## Schizosaccharomyces pombe fat1 (Actin-interacting protein 3 homolog)

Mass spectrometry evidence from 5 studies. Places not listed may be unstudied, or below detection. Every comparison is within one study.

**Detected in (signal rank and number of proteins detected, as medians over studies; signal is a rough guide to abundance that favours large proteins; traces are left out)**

* cultured cells | no. 1200 of 2400 (3 studies, 880 to 1500)

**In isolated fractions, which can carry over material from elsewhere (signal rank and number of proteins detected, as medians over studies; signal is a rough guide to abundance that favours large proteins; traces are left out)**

* cultured cells, culture medium | no. 720 of 2800 (1 study)

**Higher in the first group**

* Schizosaccharomyces pombe whole-cell lysates | phosphate-free medium for 8 h vs before starvation | 1.5×
* Schizosaccharomyces pombe whole-cell lysates | phosphate-free medium for 12 h vs before starvation | 1.7×
* Schizosaccharomyces pombe whole-cell lysates | phosphate-free medium for 24 h vs before starvation | 1.8×